Title: Proteome of bone marrow leukemic cells from human acute myeloid leukemia patients (1 to 221 of 5758)

Bone marrow samples from a cohort of patients with acute myeloid leukemia were profiled by label-free data-independent acquisition mass spectrometry, and the patients are pooled here. Acute myeloid leukemia is a genetically diverse cancer in which immature myeloid blasts fill the marrow and crowd out normal blood formation. The cohort was assembled to relate protein networks to the mutations and chromosomal changes that drive the disease.

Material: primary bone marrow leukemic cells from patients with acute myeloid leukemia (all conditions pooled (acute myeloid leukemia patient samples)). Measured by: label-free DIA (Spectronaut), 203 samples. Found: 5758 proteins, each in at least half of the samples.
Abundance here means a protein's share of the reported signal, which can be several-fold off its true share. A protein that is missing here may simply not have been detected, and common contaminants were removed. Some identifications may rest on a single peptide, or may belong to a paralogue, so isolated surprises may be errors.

H2AC11/H2AC12/H2AC14/… (Histone H2A type 1) [P0C0S8]: 6.6%; ACTB/ACTG1 (Actin, cytoplasmic 1) [P60709]: 3.8%; H2BC11/H2BC21 (Histone H2B type 1-J) [P06899]: 3.6%; H4C1 (Histone H4) [P62805]: 3.1%; H3C1 (Histone H3.1) [P68431]: 3%; H1-4 (Histone H1.4) [P10412]: 2.7%; UBB/UBC/RPS27A/… (Polyubiquitin-B) [P0CG47]: 1.6%; H1-5 (Histone H1.5) [P16401]: 1.3%; HBB (Hemoglobin subunit beta) [P68871]: 1.1%.
LYZ (Lysozyme C) [P61626]: 0.97%, found in 202 of 203; H2BC20P/H2BC19P (Putative histone H2B type 2-C) [Q6DN03]: 0.86%, found in 202 of 203; HBA1 (Hemoglobin subunit alpha) [P69905]: 0.74%; S100A9 (Protein S100-A9) [P06702]: 0.72%; H3-7 (Histone H3-7) [Q5TEC6]: 0.62%; HNRNPA2B1 (Heterogeneous nuclear ribonucleoproteins A2/B1) [P22626]: 0.61%; H2AC21 (Histone H2A type 2-B) [Q8IUE6]: 0.59%; CALR (Calreticulin) [P27797]: 0.58%; EEF1A1 (Elongation factor 1-alpha 1) [P68104]: 0.52%.
MPO (Myeloperoxidase) [P05164]: 0.51%, found in 202 of 203; VIM (Vimentin) [P08670]: 0.5%; ATP5F1B (ATP synthase F(1) complex subunit beta, mitochondrial) [P06576]: 0.49%; ENO1 (Alpha-enolase) [P06733]: 0.47%; CFL1 (Cofilin-1) [P23528]: 0.46%; TUBB4B (Tubulin beta-4B chain) [P68371]: 0.46%; AZU1 (Azurocidin) [P20160]: 0.46%, found in 202 of 203; PPIA (Peptidyl-prolyl cis-trans isomerase A) [P62937]: 0.45%; H2BC18/H2BC9 (Histone H2B type 2-F) [Q5QNW6]: 0.38%.
TUBA1B/TUBA1C (Tubulin alpha-1B chain) [P68363]: 0.37%; ATP5F1A (ATP synthase F(1) complex subunit alpha, mitochondrial) [P25705]: 0.36%; GAPDH (Glyceraldehyde-3-phosphate dehydrogenase) [P04406]: 0.36%; ELANE (Neutrophil elastase) [P08246]: 0.36%, found in 202 of 203; CORO1A (Coronin-1A) [P31146]: 0.35%; CTSG (Cathepsin G) [P08311]: 0.35%, found in 202 of 203; ARHGDIB (Rho GDP-dissociation inhibitor 2) [P52566]: 0.35%; CAT (Catalase) [P04040]: 0.35%; S100A8 (Protein S100-A8) [P05109]: 0.34%.
LCP1 (Plastin-2) [P13796]: 0.33%; NPM1 (Nucleophosmin) [P06748]: 0.31%; ALDOA (Fructose-bisphosphate aldolase A) [P04075]: 0.29%; HNRNPU (Heterogeneous nuclear ribonucleoprotein U) [Q00839]: 0.28%; MACROH2A1 (Core histone macro-H2A.1) [O75367]: 0.25%; HMGN2 (Non-histone chromosomal protein HMG-17) [P05204]: 0.25%; YWHAB (14-3-3 protein beta/alpha) [P31946]: 0.24%; HMGB1 (High mobility group protein B1) [P09429]: 0.24%; PPIB (Peptidyl-prolyl cis-trans isomerase B) [P23284]: 0.24%.
HMGB2 (High mobility group protein B2) [P26583]: 0.24%; PRTN3 (Myeloblastin) [P24158]: 0.24%; CFAP100 (Cilia- and flagella-associated protein 100) [Q494V2]: 0.23%, found in 202 of 203; LTF (Lactotransferrin) [P02788]: 0.23%; TALDO1 (Transaldolase) [P37837]: 0.23%; IDH2 (Isocitrate dehydrogenase [NADP], mitochondrial) [P48735]: 0.22%; TPM4 (Tropomyosin alpha-4 chain) [P67936]: 0.22%; P4HB (Protein disulfide-isomerase) [P07237]: 0.22%; PLS3 (Plastin-3) [P13797]: 0.22%.
MYL6 (Myosin light polypeptide 6) [P60660]: 0.21%; HSPD1 (60 kDa heat shock protein, mitochondrial) [P10809]: 0.21%; HSPE1 (10 kDa heat shock protein, mitochondrial) [P61604]: 0.21%; TMSB4X (Thymosin beta-4) [P62328]: 0.21%; HSPA8 (Heat shock cognate 71 kDa protein) [P11142]: 0.2%; HSPA5 (Endoplasmic reticulum chaperone BiP) [P11021]: 0.2%; LMNB1 (Lamin-B1) [P20700]: 0.2%; HSP90B1 (Endoplasmin) [P14625]: 0.19%; CALM1 [P62158]: 0.19%.
YWHAZ (14-3-3 protein zeta/delta) [P63104]: 0.19%; TAGLN2 (Transgelin-2) [P37802]: 0.19%; MSN (Moesin) [P26038]: 0.19%; HNRNPK (Heterogeneous nuclear ribonucleoprotein K) [P61978]: 0.19%; PFN1 (Profilin-1) [P07737]: 0.18%; ANXA1 (Annexin A1) [P04083]: 0.17%; BLTP3A (Bridge-like lipid transfer protein family member 3A) [Q6BDS2]: 0.17%, found in 202 of 203; CANX (Calnexin) [P27824]: 0.17%; H1-3 (Histone H1.3) [P16402]: 0.16%, found in 202 of 203.
HSP90AA1 (Heat shock protein HSP 90-alpha) [P07900]: 0.16%; PKM (Pyruvate kinase PKM) [P14618]: 0.16%; HNRNPD (Heterogeneous nuclear ribonucleoprotein D0) [Q14103]: 0.16%; SLC25A6 (ADP/ATP translocase 3) [P12236]: 0.16%; LDHB (L-lactate dehydrogenase B chain) [P07195]: 0.16%; CLIC1 (Chloride intracellular channel protein 1) [O00299]: 0.16%; NCL (Nucleolin) [P19338]: 0.16%; PDIA3 (Protein disulfide-isomerase A3) [P30101]: 0.16%; ACTBL2 (Beta-actin-like protein 2) [Q562R1]: 0.15%, found in 202 of 203.
LMNB2 (Lamin-B2) [Q03252]: 0.15%; SERPINB1 (Leukocyte elastase inhibitor) [P30740]: 0.15%; ANXA6 (Annexin A6) [P08133]: 0.15%; PRDX6 (Peroxiredoxin-6) [P30041]: 0.15%; HSP90AB1 (Heat shock protein HSP 90-beta) [P08238]: 0.15%; S100A11 (Protein S100-A11) [P31949]: 0.15%; MYH9 (Myosin-9) [P35579]: 0.14%; HNRNPCL3/HNRNPCL1/HNRNPCL4 (Heterogeneous nuclear ribonucleoprotein C-like 3) [B7ZW38]: 0.14%; GSTP1 (Glutathione S-transferase P) [P09211]: 0.14%.
SRSF3 (Serine/arginine-rich splicing factor 3) [P84103]: 0.13%; PRDX3 (Thioredoxin-dependent peroxide reductase, mitochondrial) [P30048]: 0.13%; MDH2 (Malate dehydrogenase, mitochondrial) [P40926]: 0.13%; ANP32A (Acidic leucine-rich nuclear phosphoprotein 32 family member A) [P39687]: 0.13%; AK2 (Adenylate kinase 2, mitochondrial) [P54819]: 0.13%; PGK1 (Phosphoglycerate kinase 1) [P00558]: 0.13%; SH3BGRL3 (SH3 domain-binding glutamic acid-rich-like protein 3) [Q9H299]: 0.12%; TPI1 (Triosephosphate isomerase) [P60174]: 0.12%; RAC2 (Ras-related C3 botulinum toxin substrate 2) [P15153]: 0.12%.
HNRNPH1 (Heterogeneous nuclear ribonucleoprotein H) [P31943]: 0.12%; LGALS1 (Galectin-1) [P09382]: 0.11%; TXN (Thioredoxin) [P10599]: 0.11%; LAMP2 (Lysosome-associated membrane glycoprotein 2) [P13473]: 0.11%; H2AZ1/H2AZ2 (Histone H2A.Z) [P0C0S5]: 0.11%; COX5A (Cytochrome c oxidase subunit 5A, mitochondrial) [P20674]: 0.11%; HSPA1A/HSPA1B (Heat shock 70 kDa protein 1A) [P0DMV8]: 0.11%; PRDX1 (Peroxiredoxin-1) [Q06830]: 0.11%; EIF5A (Eukaryotic translation initiation factor 5A-1) [P63241]: 0.11%.
RDX (Radixin) [P35241]: 0.11%; TKT (Transketolase) [P29401]: 0.11%; TPM3 (Tropomyosin alpha-3 chain) [P06753]: 0.11%, found in 202 of 203; HMGA1 (High mobility group protein HMG-I/HMG-Y) [P17096]: 0.11%; LDHA (L-lactate dehydrogenase A chain) [P00338]: 0.1%; SOD1 (Superoxide dismutase [Cu-Zn]) [P00441]: 0.1%; C1QBP (Complement component 1 Q subcomponent-binding protein, mitochondrial) [Q07021]: 0.098%; DDX39A (ATP-dependent RNA helicase DDX39A) [O00148]: 0.098%; HNRNPM (Heterogeneous nuclear ribonucleoprotein M) [P52272]: 0.097%.
RAP1B (Ras-related protein Rap-1b) [P61224]: 0.097%; RPL12 (Large ribosomal subunit protein uL11) [P30050]: 0.096%; TUBB (Tubulin beta chain) [P07437]: 0.096%; MYL12B (Myosin regulatory light chain 12B) [O14950]: 0.095%; PCBP1 (Poly(rC)-binding protein 1) [Q15365]: 0.095%; RAN (GTP-binding nuclear protein Ran) [P62826]: 0.095%; FLNA (Filamin-A) [P21333]: 0.095%; PRDX5 (Peroxiredoxin-5, mitochondrial) [P30044]: 0.093%; S100A6 (Protein S100-A6) [P06703]: 0.092%.
TMA7 (Translation machinery-associated protein 7) [Q9Y2S6]: 0.09%; YWHAE (14-3-3 protein epsilon) [P62258]: 0.09%; TLN1 (Talin-1) [Q9Y490]: 0.086%; TMPO (Lamina-associated polypeptide 2, isoform alpha) [P42166]: 0.085%; APEX1 (DNA repair nuclease/redox regulator APEX1) [P27695]: 0.084%; MT-CO2 (Cytochrome c oxidase subunit 2) [P00403]: 0.082%; GSTO1 (Glutathione S-transferase omega-1) [P78417]: 0.081%; RBMX (RNA-binding motif protein, X chromosome) [P38159]: 0.081%; PF4/PF4V1 (Platelet factor 4) [P02776]: 0.081%, found in 198 of 203.
B2M (Beta-2-microglobulin) [P61769]: 0.081%; HSPA9 (Stress-70 protein, mitochondrial) [P38646]: 0.081%; ITGB2 (Integrin beta-2) [P05107]: 0.08%; NONO (Non-POU domain-containing octamer-binding protein) [Q15233]: 0.079%; RPL8 (Large ribosomal subunit protein uL2) [P62917]: 0.079%; FUS (RNA-binding protein FUS) [P35637]: 0.079%; HNRNPDL (Heterogeneous nuclear ribonucleoprotein D-like) [O14979]: 0.079%; RPS9 (Small ribosomal subunit protein uS4) [P46781]: 0.077%; HNRNPC (Heterogeneous nuclear ribonucleoproteins C1/C2) [P07910]: 0.077%.
SET (Protein SET) [Q01105]: 0.076%; SUMO3 (Small ubiquitin-related modifier 3) [P55854]: 0.076%; PTMA (Prothymosin alpha) [P06454]: 0.076%; EEF2 (Elongation factor 2) [P13639]: 0.075%; RPS20 (Small ribosomal subunit protein uS10) [P60866]: 0.075%; ARF3/ARF1 (ADP-ribosylation factor 3) [P61204]: 0.075%; COX6B1 (Cytochrome c oxidase subunit 6B1) [P14854]: 0.074%; RPL22 (Large ribosomal subunit protein eL22) [P35268]: 0.073%; PARK7 (Parkinson disease protein 7) [Q99497]: 0.073%.
NME2 (Nucleoside diphosphate kinase B) [P22392]: 0.073%; VDAC2 (Non-selective voltage-gated ion channel VDAC2) [P45880]: 0.072%; BANF1 (Barrier-to-autointegration factor) [O75531]: 0.07%; RPL7A (Large ribosomal subunit protein eL8) [P62424]: 0.07%; ANXA2 (Annexin A2) [P07355]: 0.07%; RPS4X (Small ribosomal subunit protein eS4, X isoform) [P62701]: 0.069%; RPS19 (Small ribosomal subunit protein eS19) [P39019]: 0.069%; SRSF1 (Serine/arginine-rich splicing factor 1) [Q07955]: 0.069%; HBG1 (Hemoglobin subunit gamma-1) [P69891]: 0.069%.
RPLP0 (Large ribosomal subunit protein uL10) [P05388]: 0.068%; RPLP2 (Large ribosomal subunit protein P2) [P05387]: 0.068%; STMN1 (Stathmin) [P16949]: 0.067%; VCP (Transitional endoplasmic reticulum ATPase) [P55072]: 0.067%; XRCC6 (X-ray repair cross-complementing protein 6) [P12956]: 0.066%; HADH (Hydroxyacyl-coenzyme A dehydrogenase, mitochondrial) [Q16836]: 0.066%; RPS14 (Small ribosomal subunit protein uS11) [P62263]: 0.065%; HNRNPAB (Heterogeneous nuclear ribonucleoprotein A/B) [Q99729]: 0.065%; MDH1 (Malate dehydrogenase, cytoplasmic) [P40925]: 0.065%.
MNDA (Myeloid cell nuclear differentiation antigen) [P41218]: 0.065%, found in 202 of 203; RPS4Y1 (Small ribosomal subunit protein eS4, Y isoform 1) [P22090]: 0.065%; COX4I1 (Cytochrome c oxidase subunit 4 isoform 1, mitochondrial) [P13073]: 0.064%; H1-10 (Histone H1.10) [Q92522]: 0.064%; RPS25 (Small ribosomal subunit protein eS25) [P62851]: 0.064%; SRSF4 (Serine/arginine-rich splicing factor 4) [Q08170]: 0.064%; SPN (Leukosialin) [P16150]: 0.064%, found in 202 of 203; SRSF7 (Serine/arginine-rich splicing factor 7) [Q16629]: 0.063%; MYL6B (Myosin light chain 6B) [P14649]: 0.062%, found in 202 of 203.
ARPC3 (Actin-related protein 2/3 complex subunit 3) [O15145]: 0.062%; VDAC1 (Non-selective voltage-gated ion channel VDAC1) [P21796]: 0.062%; GSN (Gelsolin) [P06396]: 0.062%; RPS12 (Small ribosomal subunit protein eS12) [P25398]: 0.061%; PGD (6-phosphogluconate dehydrogenase, decarboxylating) [P52209]: 0.06%; COX5B (Cytochrome c oxidase subunit 5B, mitochondrial) [P10606]: 0.06%; COX6C (Cytochrome c oxidase subunit 6C) [P09669]: 0.06%; HNRNPA3 (Heterogeneous nuclear ribonucleoprotein A3) [P51991]: 0.06%; RNASE3 (Eosinophil cationic protein) [P12724]: 0.06%, found in 199 of 203.
SFPQ (Splicing factor, proline- and glutamine-rich) [P23246]: 0.06%; CAPZA2 (F-actin-capping protein subunit alpha-2) [P47755]: 0.059%; HNRNPR (Heterogeneous nuclear ribonucleoprotein R) [O43390]: 0.059%; S100A10 (Protein S100-A10) [P60903]: 0.058%; COTL1 (Coactosin-like protein) [Q14019]: 0.058%; SAMHD1 (Deoxynucleoside triphosphate triphosphohydrolase SAMHD1) [Q9Y3Z3]: 0.058%; RPL10A (Large ribosomal subunit protein uL1) [P62906]: 0.057%; RPS3 (Small ribosomal subunit protein uS3) [P23396]: 0.057%; HNRNPL (Heterogeneous nuclear ribonucleoprotein L) [P14866]: 0.057%.
RPSA (Small ribosomal subunit protein uS2) [P08865]: 0.057%; HLA-A (HLA class I histocompatibility antigen, A alpha chain) [P04439]: 0.056%; AKAP9 (A-kinase anchor protein 9) [Q99996]: 0.056%; HMGN1 (Non-histone chromosomal protein HMG-14) [P05114]: 0.056%; CTSD (Cathepsin D) [P07339]: 0.056%; MYH11 (Myosin-11) [P35749]: 0.056%; EMSY (BRCA2-interacting transcriptional repressor EMSY) [Q7Z589]: 0.055%, found in 196 of 203; HINT1 (Adenosine 5'-monophosphoramidase HINT1) [P49773]: 0.054%; RAB11B (Ras-related protein Rab-11B) [Q15907]: 0.054%.
S100A4 (Protein S100-A4) [P26447]: 0.054%; TUFM (Elongation factor Tu, mitochondrial) [P49411]: 0.054%; RPL27A (Large ribosomal subunit protein uL15) [P46776]: 0.053%; RPL6 (Large ribosomal subunit protein eL6) [Q02878]: 0.053%; FKBP1A (Peptidyl-prolyl cis-trans isomerase FKBP1A) [P62942]: 0.053%; TSPO (Translocator protein) [P30536]: 0.053%; GNB1 (Guanine nucleotide-binding protein G(I)/G(S)/G(T) subunit beta-1) [P62873]: 0.053%; HNRNPA1 (Heterogeneous nuclear ribonucleoprotein A1) [P09651]: 0.053%; CAP1 (Adenylyl cyclase-associated protein 1) [Q01518]: 0.052%.
RYR3/RYR2 (Ryanodine receptor 3) [Q15413]: 0.052%, found in 178 of 203; FUBP1 (Far upstream element-binding protein 1) [Q96AE4]: 0.052%; KHSRP (Far upstream element-binding protein 2) [Q92945]: 0.052%; UQCRFS1 (Cytochrome b-c1 complex subunit Rieske, mitochondrial) [P47985]: 0.052%; TMX1 (Thioredoxin-related transmembrane protein 1) [Q9H3N1]: 0.051%.

Azurophilic granule enzymes of early myeloid cells (myeloperoxidase, azurocidin, neutrophil elastase and cathepsin G) rank high alongside lysozyme and S100-A8/A9, as expected for myeloid blasts and their maturing progeny. Core and linker histones dominate the top of the list, consistent with nucleus-rich blast cells. Hemoglobin reflects the blood that marrow aspirates always contain.